**Q80Y39, Uncharacterized protein C10orf62 homolog in Mus musculus**

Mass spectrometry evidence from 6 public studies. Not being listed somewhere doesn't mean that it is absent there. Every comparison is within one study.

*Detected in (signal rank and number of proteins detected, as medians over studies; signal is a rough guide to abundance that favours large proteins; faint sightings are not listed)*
tendon: rank 200 of 2300 (1 study)
sperm: rank 1400 of 4600 (2 studies, 1200 to 1700)
testis: rank 3100 of 5200 (3 studies, 2300 to 3300)

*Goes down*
Mov10l1 conditional knockout vs littermate control — testes of adult mice — 1.7× (n=5)